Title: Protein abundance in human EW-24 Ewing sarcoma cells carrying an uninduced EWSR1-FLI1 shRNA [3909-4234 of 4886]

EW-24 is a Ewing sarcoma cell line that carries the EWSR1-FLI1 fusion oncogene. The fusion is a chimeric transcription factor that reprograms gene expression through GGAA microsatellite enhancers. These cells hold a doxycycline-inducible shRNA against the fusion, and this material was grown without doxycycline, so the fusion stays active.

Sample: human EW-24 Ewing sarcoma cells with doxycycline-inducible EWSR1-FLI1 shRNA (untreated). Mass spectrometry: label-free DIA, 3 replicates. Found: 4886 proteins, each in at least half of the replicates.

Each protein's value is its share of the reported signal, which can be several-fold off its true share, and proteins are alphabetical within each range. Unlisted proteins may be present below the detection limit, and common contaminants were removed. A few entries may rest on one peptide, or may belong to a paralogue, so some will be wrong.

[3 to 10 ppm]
gene,protein id,protein
AAGAB,Q6PD74,Alpha- and gamma-adaptin-binding protein p34
ABCA1,O95477,Phospholipid-transporting ATPase ABCA1
ABCB10,Q9NRK6,"ATP-binding cassette sub-family B member 10, mitochondrial"
ABCC9,O60706,ATP-binding cassette sub-family C member 9
ABHD14B,Q96IU4,Putative protein-lysine deacylase ABHD14B
ACSS2,Q9NR19,"Acetyl-coenzyme A synthetase, cytoplasmic"
ADGRG2,Q8IZP9,Adhesion G-protein coupled receptor G2
ADO,Q96SZ5,2-aminoethanethiol dioxygenase
AGO1,Q9UL18,Protein argonaute-1
AGO2,Q9UKV8,Protein argonaute-2
AGPAT3,Q9NRZ7,1-acyl-sn-glycerol-3-phosphate acyltransferase gamma
AHCYL2,Q96HN2,Adenosylhomocysteinase 3
ALAD,P13716,Delta-aminolevulinic acid dehydratase
ALG9,Q9H6U8,"Alpha-1,2-mannosyltransferase ALG9"
ANAPC5,Q9UJX4,Anaphase-promoting complex subunit 5
ARF3,P61204,ADP-ribosylation factor 3
ARFGAP3,Q9NP61,ADP-ribosylation factor GTPase-activating protein 3
ARFIP2,P53365,Arfaptin-2
ARHGDIB,P52566,Rho GDP-dissociation inhibitor 2
ARHGEF10,O15013,Rho guanine nucleotide exchange factor 10
ATF2,P15336,Cyclic AMP-dependent transcription factor ATF-2
AUP1,Q9Y679,Lipid droplet-regulating VLDL assembly factor AUP1
BABAM2,Q9NXR7,BRISC and BRCA1-A complex member 2
BAG3,O95817,BAG family molecular chaperone regulator 3
BCL2L13,Q9BXK5,Bcl-2-like protein 13
BET1,O15155,BET1 homolog
BMI1,P35226,Polycomb complex protein BMI-1
BNIP2,Q12982,BCL2/adenovirus E1B 19 kDa protein-interacting protein 2
BPGM,P07738,Bisphosphoglycerate mutase
BPHL,Q86WA6,Serine hydrolase BPHL
BTK,Q06187,Tyrosine-protein kinase BTK
BUD13,Q9BRD0,BUD13 homolog
C17orf75,Q9HAS0,Protein Njmu-R1
C8orf82,Q6P1X6,UPF0598 protein C8orf82
CALCOCO1,Q9P1Z2,Calcium-binding and coiled-coil domain-containing protein 1
CAMK2G,Q13555,Calcium/calmodulin-dependent protein kinase type II subunit gamma
CBX2,Q14781,Chromobox protein homolog 2
CBX4,O00257,E3 SUMO-protein ligase CBX4
CCDC150,Q8NCX0,Coiled-coil domain-containing protein 150
CCDC51,Q96ER9,Mitochondrial potassium channel
CD320,Q9NPF0,CD320 antigen
CDC20,Q12834,Cell division cycle protein 20 homolog
CDCA8,Q53HL2,Borealin
CDKAL1,Q5VV42,Threonylcarbamoyladenosine tRNA methylthiotransferase
CENPH,Q9H3R5,Centromere protein H
CHCHD2,Q9Y6H1,Coiled-coil-helix-coiled-coil-helix domain-containing protein 2
CHD2,O14647,Chromodomain-helicase-DNA-binding protein 2
CHID1,Q9BWS9,Chitinase domain-containing protein 1
CHMP1A,Q9HD42,Charged multivesicular body protein 1a
CIAO2B,Q9Y3D0,Cytosolic iron-sulfur assembly component 2B
CLCN3,P51790,H(+)/Cl(-) exchange transporter 3
CLEC3B,P05452,Tetranectin
CLP1,Q92989,Polyribonucleotide 5'-hydroxyl-kinase Clp1
COMMD3,Q9UBI1,COMM domain-containing protein 3
COMMD4,Q9H0A8,COMM domain-containing protein 4
COQ9,O75208,"Ubiquinone biosynthesis protein COQ9, mitochondrial"
CPNE4,Q96A23,Copine-4
CPNE8,Q86YQ8,Copine-8
CPQ,Q9Y646,Carboxypeptidase Q
CRADD,P78560,Death domain-containing protein CRADD
CREG1,O75629,Protein CREG1
CSNK1A1,P48729,Casein kinase I isoform alpha
CWC15,Q9P013,Spliceosome-associated protein CWC15 homolog
CWF19L2,Q2TBE0,CWF19-like protein 2
CYP21A2,P08686,Steroid 21-hydroxylase
DCTD,P32321,Deoxycytidylate deaminase
DDX31,Q9H8H2,ATP-dependent DNA helicase DDX31
DHODH,Q02127,"Dihydroorotate dehydrogenase (quinone), mitochondrial"
DHTKD1,Q96HY7,2-oxoadipate dehydrogenase complex component E1
DMAP1,Q9NPF5,DNA methyltransferase 1-associated protein 1
DMBT1,Q9UGM3,Scavenger receptor cysteine-rich domain-containing protein DMBT1
DNAJC19,Q96DA6,Mitochondrial import inner membrane translocase subunit TIM14
DNAJC21,Q5F1R6,DnaJ homolog subfamily C member 21
DPM3,Q9P2X0,Dolichol-phosphate mannosyltransferase subunit 3
DPY19L3,Q6ZPD9,Protein C-mannosyl-transferase DPY19L3
DYNLT1,P63172,Dynein light chain Tctex-type 1
EDEM3,Q9BZQ6,ER degradation-enhancing alpha-mannosidase-like protein 3
EIF1AX,P47813,"Eukaryotic translation initiation factor 1A, X-chromosomal"
EIPR1,Q53HC9,EARP and GARP complex-interacting protein 1
ELMO1,Q92556,Engulfment and cell motility protein 1
ELOVL1,Q9BW60,Very long chain fatty acid elongase 1
EMC4,Q5J8M3,ER membrane protein complex subunit 4
EPHB4,P54760,Ephrin type-B receptor 4
EPN2,O95208,Epsin-2
ERAP1,Q9NZ08,Endoplasmic reticulum aminopeptidase 1
ERGIC2,Q96RQ1,Endoplasmic reticulum-Golgi intermediate compartment protein 2
ESCO2,Q56NI9,N-acetyltransferase ESCO2
FAM234A,Q9H0X4,Protein FAM234A
FAR1,Q8WVX9,Fatty acyl-CoA reductase 1
FGD1,P98174,"FYVE, RhoGEF and PH domain-containing protein 1"
FHIP2A,Q5W0V3,FHF complex subunit HOOK interacting protein 2A
FKBP14,Q9NWM8,Peptidyl-prolyl cis-trans isomerase FKBP14
FKBP7,Q9Y680,Peptidyl-prolyl cis-trans isomerase FKBP7
FLRT2,O43155,Leucine-rich repeat transmembrane protein FLRT2
FNBP4,Q8N3X1,Formin-binding protein 4
FOXK2,Q01167,Forkhead box protein K2
FOXRED1,Q96CU9,FAD-dependent oxidoreductase domain-containing protein 1
FSAF1,Q8NDD1,40S small subunit processome assembly factor 1
FUCA1,P04066,Tissue alpha-L-fucosidase
GCA,P28676,Grancalcin
GCAT,O75600,"2-amino-3-ketobutyrate coenzyme A ligase, mitochondrial"
GNA14,O95837,Guanine nucleotide-binding protein subunit alpha-14
GOLPH3L,Q9H4A5,Golgi phosphoprotein 3-like
GOSR1,O95249,Golgi SNAP receptor complex member 1
GPAT3,Q53EU6,Glycerol-3-phosphate acyltransferase 3
GSTZ1,O43708,Maleylacetoacetate isomerase
GTF2A2,P52657,Transcription initiation factor IIA subunit 2
H1-2,P16403,Histone H1.2
HDAC3,O15379,Histone deacetylase 3
HECW2,Q9P2P5,E3 ubiquitin-protein ligase HECW2
HELZ2,Q9BYK8,3'-5' exoribonuclease HELZ2
HLA-A,P04439,"HLA class I histocompatibility antigen, A alpha chain"
HMGXB3,Q12766,HMG domain-containing protein 3
HS1BP3,Q53T59,HCLS1-binding protein 3
HSF1,Q00613,Heat shock factor protein 1
IGF1R,P08069,Insulin-like growth factor 1 receptor
IGFBP5,P24593,Insulin-like growth factor-binding protein 5
IMPA2,O14732,Inositol monophosphatase 2
IMPACT,Q9P2X3,Protein IMPACT
IQGAP3,Q86VI3,Ras GTPase-activating-like protein IQGAP3
IQSEC1,Q6DN90,IQ motif and SEC7 domain-containing protein 1
ITM2A,O43736,Integral membrane protein 2A
JAGN1,Q8N5M9,Protein jagunal homolog 1
KAT2B,Q92831,Histone acetyltransferase KAT2B
KBTBD11,O94819,Kelch repeat and BTB domain-containing protein 11
KCMF1,Q9P0J7,E3 ubiquitin-protein ligase KCMF1
KIF20B,Q96Q89,Kinesin-like protein KIF20B
KLB,Q86Z14,Beta-klotho
KLC4,Q9NSK0,Kinesin light chain 4
KMT2B,Q9UMN6,Histone-lysine N-methyltransferase 2B
KPTN,Q9Y664,KICSTOR complex protein kaptin
KRAS,P01116,GTPase KRas
KTI12,Q96EK9,Protein KTI12 homolog
LAGE3,Q14657,EKC/KEOPS complex subunit LAGE3
LAMTOR3,Q9UHA4,Ragulator complex protein LAMTOR3
LAMTOR4,Q0VGL1,Ragulator complex protein LAMTOR4
LGALS3BP,Q08380,Galectin-3-binding protein
LIMD1,Q9UGP4,LIM domain-containing protein 1
LMF2,Q9BU23,Lipase maturation factor 2
LRSAM1,Q6UWE0,E3 ubiquitin-protein ligase LRSAM1
LSAMP,Q13449,Limbic system-associated membrane protein
LYSMD2,Q8IV50,LysM and putative peptidoglycan-binding domain-containing protein 2
MAEA,Q7L5Y9,E3 ubiquitin-protein transferase MAEA
MAIP1,Q8WWC4,"m-AAA protease-interacting protein 1, mitochondrial"
MANBA,O00462,Beta-mannosidase
MAOA,P21397,Amine oxidase [flavin-containing] A
MAP3K7,O43318,Mitogen-activated protein kinase kinase kinase 7
MAPK6,Q16659,Mitogen-activated protein kinase 6
MBD2,Q9UBB5,Methyl-CpG-binding domain protein 2
MEAK7,Q6P9B6,MTOR-associated protein MEAK7
MECR,Q9BV79,"Enoyl-[acyl-carrier-protein] reductase, mitochondrial"
MKLN1,Q9UL63,Muskelin
MNAT1,P51948,CDK-activating kinase assembly factor MAT1
MOB3A,Q96BX8,MOB kinase activator 3A
MPRIP,Q6WCQ1,Myosin phosphatase Rho-interacting protein
MRPL30,Q8TCC3,Large ribosomal subunit protein uL30m
MRPL32,Q9BYC8,Large ribosomal subunit protein bL32m
MRPL33,O75394,Large ribosomal subunit protein bL33m
MRPL35,Q9NZE8,Large ribosomal subunit protein bL35m
MRPL53,Q96EL3,Large ribosomal subunit protein mL53
MRPL54,Q6P161,Large ribosomal subunit protein mL54
MRPS24,Q96EL2,Small ribosomal subunit protein uS3m
MRTFB,Q9ULH7,Myocardin-related transcription factor B
MSMO1,Q15800,Methylsterol monooxygenase 1
MT-ND3,P03897,NADH-ubiquinone oxidoreductase chain 3
MT-ND4,P03905,NADH-ubiquinone oxidoreductase chain 4
MTM1,Q13496,Myotubularin
MTMR2,Q13614,"Phosphatidylinositol-3,5-bisphosphate 3-phosphatase MTMR2"
MXRA7,P84157,Matrix-remodeling-associated protein 7
MYCBP,Q99417,c-Myc-binding protein
MYO10,Q9HD67,Unconventional myosin-X
NAA35,Q5VZE5,"N-alpha-acetyltransferase 35, NatC auxiliary subunit"
NAIP,Q13075,Baculoviral IAP repeat-containing protein 1
NDUFAB1,O14561,"Acyl carrier protein, mitochondrial"
NDUFS4,O43181,"NADH dehydrogenase [ubiquinone] iron-sulfur protein 4, mitochondrial"
NEU1,Q99519,Sialidase-1
NFATC2IP,Q8NCF5,NFATC2-interacting protein
NME2P1,O60361,Putative nucleoside diphosphate kinase
NRAS,P01111,GTPase NRas
NSD2,O96028,Histone-lysine N-methyltransferase NSD2
NUMBL,Q9Y6R0,Numb-like protein
OAS1,P00973,2'-5'-oligoadenylate synthase 1
OCRL,Q01968,Inositol polyphosphate 5-phosphatase OCRL
ORC2,Q13416,Origin recognition complex subunit 2
OS9,Q13438,Protein OS-9
OSBPL11,Q9BXB4,Oxysterol-binding protein-related protein 11
OTUD7B,Q6GQQ9,OTU domain-containing protein 7B
OVCA2,Q8WZ82,Esterase OVCA2
OXA1L,Q15070,Mitochondrial inner membrane protein OXA1L
OXSM,Q9NWU1,"3-oxoacyl-[acyl-carrier-protein] synthase, mitochondrial"
PAAF1,Q9BRP4,Proteasomal ATPase-associated factor 1
PALM2AKAP2,Q9Y2D5,PALM2-AKAP2 fusion protein
PANK2,Q9BZ23,"Pantothenate kinase 2, mitochondrial"
PARG,Q86W56,Poly(ADP-ribose) glycohydrolase
PCBD1,P61457,Pterin-4-alpha-carbinolamine dehydratase
PCF11,O94913,Pre-mRNA cleavage complex 2 protein Pcf11
PCK2,Q16822,"Phosphoenolpyruvate carboxykinase [GTP], mitochondrial"
PCLAF,Q15004,PCNA-associated factor
PCYT2,Q99447,Ethanolamine-phosphate cytidylyltransferase
PDCL,Q13371,Phosducin-like protein
PDE3A,Q14432,"cGMP-inhibited 3',5'-cyclic phosphodiesterase 3A"
PDE4DIP,Q5VU43,Myomegalin
PDP1,Q9P0J1,"[Pyruvate dehydrogenase [acetyl-transferring]]-phosphatase 1, mitochondrial"
PDXP,Q96GD0,Chronophin
PIK3CD,O00329,"Phosphatidylinositol 4,5-bisphosphate 3-kinase catalytic subunit delta isoform"
PITPNM1,O00562,Membrane-associated phosphatidylinositol transfer protein 1
PLGRKT,Q9HBL7,Plasminogen receptor (KT)
PRAMEF12,O95522,PRAME family member 12
PRMT3,O60678,Protein arginine N-methyltransferase 3
PRSS8,Q16651,Prostasin
PTP4A2,Q12974,Protein tyrosine phosphatase type IVA 2
PTPN9,P43378,Tyrosine-protein phosphatase non-receptor type 9
PUDP,Q08623,Pseudouridine-5'-phosphatase
PURA,Q00577,Transcriptional activator protein Pur-alpha
RAB3D,O95716,Ras-related protein Rab-3D
RAB4B,P61018,Ras-related protein Rab-4B
RAB8B,Q92930,Ras-related protein Rab-8B
RABL3,Q5HYI8,Rab-like protein 3
RALB,P11234,Ras-related protein Ral-B
RAP2C,Q9Y3L5,Ras-related protein Rap-2c
RASSF2,P50749,Ras association domain-containing protein 2
RBMS1,P29558,"RNA-binding motif, single-stranded-interacting protein 1"
RBMXL1,Q96E39,"RNA binding motif protein, X-linked-like-1"
RDH10,Q8IZV5,Retinol dehydrogenase 10
REEP6,Q96HR9,Receptor expression-enhancing protein 6
RERE,Q9P2R6,Arginine-glutamic acid dipeptide repeats protein
RFT1,Q96AA3,Man(5)GlcNAc(2)-PP-dolichol translocation protein RFT1
RFTN1,Q14699,Raftlin
RGS3,P49796,Regulator of G-protein signaling 3
RHOBTB3,O94955,Rho-related BTB domain-containing protein 3
RICTOR,Q6R327,Rapamycin-insensitive companion of mTOR
RIOX1,Q9H6W3,Ribosomal oxygenase 1
RMND1,Q9NWS8,Required for meiotic nuclear division protein 1 homolog
RMND5A,Q9H871,E3 ubiquitin-protein transferase RMND5A
RPIA,P49247,Ribose-5-phosphate isomerase
RPL26L1,Q9UNX3,Ribosomal protein uL24-like
RPS21,P63220,Small ribosomal subunit protein eS21
RSBN1,Q5VWQ0,Lysine-specific demethylase 9
RSRC1,Q96IZ7,Serine/Arginine-related protein 53
RWDD4,Q6NW29,RWD domain-containing protein 4
RXRB,P28702,Retinoic acid receptor RXR-beta
S100A8,P05109,Protein S100-A8
SAAL1,Q96ER3,Protein SAAL1
SCAMP4,Q969E2,Secretory carrier-associated membrane protein 4
SCYL1,Q96KG9,N-terminal kinase-like protein
SEC11C,Q9BY50,Signal peptidase complex catalytic subunit SEC11C
SEPTIN1,Q8WYJ6,Septin-1
SERPINB8,P50452,Serpin B8
SETD1A,O15047,Histone-lysine N-methyltransferase SETD1A
SETX,Q7Z333,Probable helicase senataxin
SH3BP1,Q9Y3L3,SH3 domain-binding protein 1
SH3PXD2A,Q5TCZ1,SH3 and PX domain-containing protein 2A
SLC38A7,Q9NVC3,Sodium-coupled neutral amino acid transporter 7
SLC39A14,Q15043,Metal cation symporter ZIP14
SLC39A7,Q92504,Zinc transporter SLC39A7
SLC44A1,Q8WWI5,Choline transporter-like protein 1
SLC4A1,P02730,Band 3 anion transport protein
SMAP1,Q8IYB5,Stromal membrane-associated protein 1
SMC6,Q96SB8,Structural maintenance of chromosomes protein 6
SNAPIN,O95295,SNARE-associated protein Snapin
SNCA,P37840,Alpha-synuclein
SNX8,Q9Y5X2,Sorting nexin-8
SPTLC2,O15270,Serine palmitoyltransferase 2
SQSTM1,Q13501,Sequestosome-1
SSBP3,Q9BWW4,Single-stranded DNA-binding protein 3
STAM2,O75886,Signal transducing adapter molecule 2
STARD3NL,O95772,STARD3 N-terminal-like protein
STAT5B,P51692,Signal transducer and activator of transcription 5B
STK24,Q9Y6E0,Serine/threonine-protein kinase 24
SUCO,Q9UBS9,SUN domain-containing ossification factor
SULF2,Q8IWU5,Extracellular sulfatase Sulf-2
SULT1E1,P49888,Sulfotransferase 1E1
SUMO2,P61956,Small ubiquitin-related modifier 2
SYT1,P21579,Synaptotagmin-1
TACC3,Q9Y6A5,Transforming acidic coiled-coil-containing protein 3
TAP2,Q03519,Antigen peptide transporter 2
TBC1D10B,Q4KMP7,TBC1 domain family member 10B
TDP1,Q9NUW8,Tyrosyl-DNA phosphodiesterase 1
TEKT5,Q96M29,Tektin-5
THG1L,Q9NWX6,Probable tRNA(His) guanylyltransferase
TIMM22,Q9Y584,Mitochondrial import inner membrane translocase subunit Tim22
TMED3,Q9Y3Q3,Transmembrane emp24 domain-containing protein 3
TMED8,Q6PL24,Protein TMED8
TMEM128,Q5BJH2,Transmembrane protein 128
TMEM143,Q96AN5,Transmembrane protein 143
TMEM214,Q6NUQ4,Transmembrane protein 214
TMEM222,Q9H0R3,Transmembrane protein 222
TMT1A,Q9H8H3,Thiol S-methyltransferase TMT1A
TNFAIP8,O95379,Tumor necrosis factor alpha-induced protein 8
TOPAZ1,Q8N9V7,Protein TOPAZ1
TOR1A,O14656,Torsin-1A
TOX4,O94842,TOX high mobility group box family member 4
TPST1,O60507,Protein-tyrosine sulfotransferase 1
TRAPPC1,Q9Y5R8,Trafficking protein particle complex subunit 1
TRAPPC2L,Q9UL33,Trafficking protein particle complex subunit 2-like protein
TRIM71,Q2Q1W2,E3 ubiquitin-protein ligase TRIM71
TRUB1,Q8WWH5,Pseudouridylate synthase TRUB1
TSEN34,Q9BSV6,tRNA-splicing endonuclease subunit Sen34
TSPAN13,O95857,Tetraspanin-13
TSPAN5,P62079,Tetraspanin-5
TTF2,Q9UNY4,Transcription termination factor 2
TTI2,Q6NXR4,TELO2-interacting protein 2
TTYH3,Q9C0H2,Protein tweety homolog 3
TXNDC9,O14530,Thioredoxin domain-containing protein 9
TXNRD2,Q9NNW7,"Thioredoxin reductase 2, mitochondrial"
UBA52,P62987,Ubiquitin-ribosomal protein eL40 fusion protein
UBAP2,Q5T6F2,Ubiquitin-associated protein 2
UCHL3,P15374,Ubiquitin carboxyl-terminal hydrolase isozyme L3
UNC119,Q13432,Protein unc-119 homolog A
URM1,Q9BTM9,Ubiquitin-related modifier 1
UXT,Q9UBK9,Protein UXT
VCPIP1,Q96JH7,Deubiquitinating protein VCPIP1
VSIG8,Q5VU13,V-set and immunoglobulin domain-containing protein 8
WBP2,Q969T9,WW domain-binding protein 2
WDR37,Q9Y2I8,WD repeat-containing protein 37
WDR47,O94967,WD repeat-containing protein 47
WIPI2,Q9Y4P8,WD repeat domain phosphoinositide-interacting protein 2
WIZ,O95785,Protein Wiz
WRN,Q14191,Bifunctional 3'-5' exonuclease/ATP-dependent helicase WRN
YEATS4,O95619,YEATS domain-containing protein 4
ZCCHC8,Q6NZY4,Zinc finger CCHC domain-containing protein 8
ZCRB1,Q8TBF4,Zinc finger CCHC-type and RNA-binding motif-containing protein 1
ZGPAT,Q8N5A5,Zinc finger CCCH-type with G patch domain-containing protein
ZMYND11,Q15326,Zinc finger MYND domain-containing protein 11
ZNF24,P17028,Zinc finger protein 24
ZNF516,Q92618,Zinc finger protein 516